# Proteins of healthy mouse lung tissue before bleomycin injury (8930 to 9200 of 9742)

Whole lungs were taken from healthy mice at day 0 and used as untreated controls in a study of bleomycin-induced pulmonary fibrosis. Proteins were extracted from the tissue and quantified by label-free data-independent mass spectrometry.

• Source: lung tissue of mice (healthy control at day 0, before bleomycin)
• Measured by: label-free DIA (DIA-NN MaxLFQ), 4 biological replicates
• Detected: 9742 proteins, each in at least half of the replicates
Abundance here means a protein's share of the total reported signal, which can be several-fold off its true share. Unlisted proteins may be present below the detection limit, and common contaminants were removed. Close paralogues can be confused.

| Rank | Symbol | Abundance (ppm) |
| --- | --- | --- |
| 8930 | Bace1 | 2.3 |
| 8931 | Cped1 | 2.3 |
| 8932 | Slc4a3 | 2.2 |
| 8933 | Nmnat3 | 2.2 |
| 8934 | Hes1 | 2.2 |
| 8935 | Pheta2 | 2.2 |
| 8936 | Gstm7 | 2.2 |
| 8937 | Ino80c | 2.2 |
| 8938 | Iigp1c | 2.2 |
| 8939 | Foxp4 | 2.2 |
| 8940 | Anks3 | 2.2 |
| 8941 | Mlph | 2.2 |
| 8942 | Nacc2 | 2.2 |
| 8943 | Slc36a1 | 2.2 |
| 8944 | Ccnc | 2.2 |
| 8945 | Dtx4 | 2.2 |
| 8946 | Rpl37 | 2.2 |
| 8947 | Ern1 | 2.2 |
| 8948 | Kif3c | 2.2 |
| 8949 | Hells | 2.2 |
| 8950 | Gspt2 | 2.2 |
| 8951 | Prorp | 2.2 |
| 8952 | Etv3 | 2.2 |
| 8953 | 1110065P20Rik | 2.2 |
| 8954 | Tctn3 | 2.2 |
| 8955 | Cep126 | 2.2 |
| 8956 | Sesn1 | 2.2 |
| 8957 | Epb41l4a | 2.2 |
| 8958 | Ift20 | 2.2 |
| 8959 | Ccdc28a | 2.2 |
| 8960 | Rlim | 2.2 |
| 8961 | St3gal5 | 2.2 |
| 8962 | Gpr39 | 2.2 |
| 8963 | Pwwp2a | 2.2 |
| 8964 | Lhb | 2.2 |
| 8965 | Chek2 | 2.2 |
| 8966 | Nepro | 2.2 |
| 8967 | Ggta1 | 2.2 |
| 8968 | Fst | 2.2 |
| 8969 | Dcaf4 | 2.1 |
| 8970 | Lsm14b | 2.1 |
| 8971 | Znf521 | 2.1 |
| 8972 | Mtrr | 2.1 |
| 8973 | Znf654 | 2.1 |
| 8974 | Prdm6 | 2.1 |
| 8975 | Sec22a | 2.1 |
| 8976 | Adamts2 | 2.1 |
| 8977 | Macc1 | 2.1 |
| 8978 | Nsmce1 | 2.1 |
| 8979 | Sema5a | 2.1 |
| 8980 | Trerf1 | 2.1 |
| 8981 | Bicd1 | 2.1 |
| 8982 | Actmap | 2.1 |
| 8983 | Erich5 | 2.1 |
| 8984 | Tmem132a | 2.1 |
| 8985 | Tcf4 | 2.1 |
| 8986 | Ttc14 | 2.1 |
| 8987 | Obp2a | 2.1 |
| 8988 | Gria3 | 2.1 |
| 8989 | Usp53 | 2.1 |
| 8990 | Rrn3 | 2.1 |
| 8991 | Ncapg | 2.1 |
| 8992 | Stxbp4 | 2.1 |
| 8993 | Fabp7 | 2.1 |
| 8994 | Mgme1 | 2.1 |
| 8995 | Rhobtb3 | 2.1 |
| 8996 | Dusp11 | 2.1 |
| 8997 | Clcn6 | 2.1 |
| 8998 | Trmt10a | 2.1 |
| 8999 | Angptl3 | 2.1 |
| 9000 | Clstn2 | 2.1 |
| 9001 | Fzd6 | 2.1 |
| 9002 | Yju2b | 2.1 |
| 9003 | Crybg2 | 2.1 |
| 9004 | Fosl2 | 2.1 |
| 9005 | Dixdc1 | 2.1 |
| 9006 | Cntn1 | 2.1 |
| 9007 | P3h2 | 2 |
| 9008 | 2510009E07Rik | 2 |
| 9009 | Med22 | 2 |
| 9010 | Slc35c1 | 2 |
| 9011 | Nrap | 2 |
| 9012 | Kctd17 | 2 |
| 9013 | Utp11 | 2 |
| 9014 | Otud1 | 2 |
| 9015 | Q9D937 | 2 |
| 9016 | Magi2 | 2 |
| 9017 | Clk1 | 2 |
| 9018 | Dpy19l3 | 2 |
| 9019 | Dcaf10 | 2 |
| 9020 | Il1r1 | 2 |
| 9021 | Ghr | 2 |
| 9022 | Irak3 | 2 |
| 9023 | Tada3 | 2 |
| 9024 | Q9D9H8 | 2 |
| 9025 | Flywch2 | 2 |
| 9026 | Entpd3 | 2 |
| 9027 | Rgp1 | 2 |
| 9028 | Sh2b2 | 2 |
| 9029 | Rab30 | 2 |
| 9030 | Kif1a | 2 |
| 9031 | Ikbke | 2 |
| 9032 | Hmgcr | 2 |
| 9033 | Mrps2 | 2 |
| 9034 | Q9CRW3 | 2 |
| 9035 | Lig4 | 2 |
| 9036 | Pbx3 | 2 |
| 9037 | Zbbx | 2 |
| 9038 | Igkv17-121 | 2 |
| 9039 | Adgrg2 | 2 |
| 9040 | Angptl4 | 2 |
| 9041 | Smad6 | 2 |
| 9042 | Lrrc18 | 2 |
| 9043 | Znf462 | 2 |
| 9044 | Zc3h12c | 2 |
| 9045 | Syt7 | 2 |
| 9046 | Tlcd4 | 2 |
| 9047 | Intu | 2 |
| 9048 | Lsm11 | 2 |
| 9049 | Ptdss1 | 2 |
| 9050 | Adamtsl3 | 2 |
| 9051 | Zcrb1 | 2 |
| 9052 | Tulp4 | 2 |
| 9053 | N4bp2l2 | 2 |
| 9054 | Kctd15 | 2 |
| 9055 | Dlgap5 | 2 |
| 9056 | Atp8b2 | 2 |
| 9057 | Adgre1 | 2 |
| 9058 | Ano8 | 2 |
| 9059 | Atf6 | 2 |
| 9060 | Fgfr1 | 2 |
| 9061 | Bud31 | 1.9 |
| 9062 | Cfap276 | 1.9 |
| 9063 | Tcte1 | 1.9 |
| 9064 | Tbc1d16 | 1.9 |
| 9065 | Wasf3 | 1.9 |
| 9066 | Itm2a | 1.9 |
| 9067 | Frmd6 | 1.9 |
| 9068 | Caskin1 | 1.9 |
| 9069 | Trim30a | 1.9 |
| 9070 | Gabpb1 | 1.9 |
| 9071 | Proser3 | 1.9 |
| 9072 | Cop1 | 1.9 |
| 9073 | Naf1 | 1.9 |
| 9074 | Trmt61a | 1.9 |
| 9075 | Tmem222 | 1.9 |
| 9076 | 6030458C11Rik | 1.9 |
| 9077 | Pigq | 1.9 |
| 9078 | Fiz1 | 1.9 |
| 9079 | Abtb2 | 1.9 |
| 9080 | Tnk1 | 1.9 |
| 9081 | Sphkap | 1.9 |
| 9082 | Itgae | 1.9 |
| 9083 | Usp18 | 1.9 |
| 9084 | Tepsin | 1.9 |
| 9085 | Myot | 1.9 |
| 9086 | Acvr1 | 1.9 |
| 9087 | R3hcc1 | 1.9 |
| 9088 | Acvr1b | 1.9 |
| 9089 | Manea | 1.9 |
| 9090 | Tada2b | 1.9 |
| 9091 | Clec4a3 | 1.9 |
| 9092 | Bbox1 | 1.9 |
| 9093 | Zc3h10 | 1.9 |
| 9094 | Xirp1 | 1.9 |
| 9095 | Mtf1 | 1.9 |
| 9096 | Gpatch2 | 1.9 |
| 9097 | Slc16a11 | 1.9 |
| 9098 | Kndc1 | 1.9 |
| 9099 | Slc2a13 | 1.9 |
| 9100 | Mfap3 | 1.9 |
| 9101 | Atg4c | 1.9 |
| 9102 | Lin54 | 1.9 |
| 9103 | Skil | 1.9 |
| 9104 | Slc5a3 | 1.9 |
| 9105 | Adamts17 | 1.9 |
| 9106 | Recql5 | 1.9 |
| 9107 | Mlx | 1.9 |
| 9108 | Aif1l | 1.9 |
| 9109 | Znf280d | 1.9 |
| 9110 | Sfmbt1 | 1.9 |
| 9111 | Rsph10b | 1.9 |
| 9112 | Upf3a | 1.9 |
| 9113 | Tecpr2 | 1.9 |
| 9114 | Ttc12 | 1.8 |
| 9115 | Eif4ebp1 | 1.8 |
| 9116 | Uhrf1 | 1.8 |
| 9117 | Tdrkh | 1.8 |
| 9118 | Ces3a | 1.8 |
| 9119 | Agap2 | 1.8 |
| 9120 | Gprasp1 | 1.8 |
| 9121 | Klf5 | 1.8 |
| 9122 | Zmym5 | 1.8 |
| 9123 | Fam241a | 1.8 |
| 9124 | Ptprz1 | 1.8 |
| 9125 | Vat1l | 1.8 |
| 9126 | Txn2 | 1.8 |
| 9127 | Phf20 | 1.8 |
| 9128 | Amigo2 | 1.8 |
| 9129 | Xylt2 | 1.8 |
| 9130 | Flvcr2 | 1.8 |
| 9131 | Acot6 | 1.8 |
| 9132 | Chst12 | 1.8 |
| 9133 | Cgref1 | 1.8 |
| 9134 | Q6YIY0 | 1.8 |
| 9135 | Znf276 | 1.8 |
| 9136 | Suv39h1 | 1.8 |
| 9137 | Pde1a | 1.8 |
| 9138 | Ms4a4b | 1.8 |
| 9139 | Lag3 | 1.8 |
| 9140 | Mtfmt | 1.8 |
| 9141 | A930007A09Rik | 1.8 |
| 9142 | Cd8b | 1.8 |
| 9143 | Cd300ld3 | 1.8 |
| 9144 | Fbxl7 | 1.8 |
| 9145 | Kcnq5 | 1.8 |
| 9146 | Slirp | 1.8 |
| 9147 | Zfx | 1.8 |
| 9148 | Hirip3 | 1.8 |
| 9149 | Zc3h6 | 1.8 |
| 9150 | Dnah17 | 1.8 |
| 9151 | Fez2 | 1.8 |
| 9152 | Cplane2 | 1.8 |
| 9153 | Cenpa | 1.8 |
| 9154 | Otub2 | 1.8 |
| 9155 | Med7 | 1.8 |
| 9156 | Sc5d | 1.8 |
| 9157 | Slc25a38 | 1.7 |
| 9158 | Dnah7c | 1.7 |
| 9159 | Gramd1b | 1.7 |
| 9160 | Psmg2 | 1.7 |
| 9161 | Fam13a | 1.7 |
| 9162 | Fmn1 | 1.7 |
| 9163 | Epha7 | 1.7 |
| 9164 | Zfand5 | 1.7 |
| 9165 | Znf445 | 1.7 |
| 9166 | Rnpepl1 | 1.7 |
| 9167 | Maskbp3 | 1.7 |
| 9168 | Tesk2 | 1.7 |
| 9169 | Frmpd2 | 1.7 |
| 9170 | P2ry1 | 1.7 |
| 9171 | Gprc5b | 1.7 |
| 9172 | Rtp3 | 1.7 |
| 9173 | Btbd9 | 1.7 |
| 9174 | Ccdc180 | 1.7 |
| 9175 | Prmt8 | 1.7 |
| 9176 | IGLC2 | 1.7 |
| 9177 | Tmem242 | 1.7 |
| 9178 | Adprhl1 | 1.7 |
| 9179 | Psmg3 | 1.7 |
| 9180 | Ino80d | 1.7 |
| 9181 | Mettl17 | 1.7 |
| 9182 | Scimp | 1.7 |
| 9183 | Kiz | 1.7 |
| 9184 | Slc25a33 | 1.7 |
| 9185 | Jagn1 | 1.7 |
| 9186 | Hmgxb3 | 1.7 |
| 9187 | Abitram | 1.7 |
| 9188 | Stk16 | 1.7 |
| 9189 | Tmem98 | 1.7 |
| 9190 | Srebf1 | 1.7 |
| 9191 | Q3UST5 | 1.7 |
| 9192 | Myrf | 1.7 |
| 9193 | Zfp62 | 1.6 |
| 9194 | Zap70 | 1.6 |
| 9195 | Reep2 | 1.6 |
| 9196 | Q3TTL0 | 1.6 |
| 9197 | Iqgap3 | 1.6 |
| 9198 | Col2a1 | 1.6 |
| 9199 | Rbfa | 1.6 |
| 9200 | Hus1 | 1.6 |